# MFSD5 (Major facilitator superfamily domain-containing protein 5), Gallus gallus [A0A1D5PLZ5]

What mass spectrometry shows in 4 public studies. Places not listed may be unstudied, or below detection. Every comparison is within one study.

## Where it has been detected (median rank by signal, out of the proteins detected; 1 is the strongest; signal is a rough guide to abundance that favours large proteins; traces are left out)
  midbrain; #1400 of 5800 (1 study)
  brain; #2700 of 6300 (1 study)

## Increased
  chondrogenic micromass cultures from chicken embryonic limb bud chondroprogenitor cells; day 15 vs day 1 of chondrogenic culture: 2-fold (n=3)
  chondrogenic micromass cultures from chicken embryonic limb bud chondroprogenitor cells; day 6 vs day 1 of chondrogenic culture: 1.8-fold (n=3)

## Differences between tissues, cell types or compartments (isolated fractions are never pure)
  Gallus gallus embryo cells; migrasomes (collagen) vs cell body: 1.9-fold higher (n=3)
  Gallus gallus embryo cells; migrasomes (trypsin) vs cell body: 2-fold higher (n=2)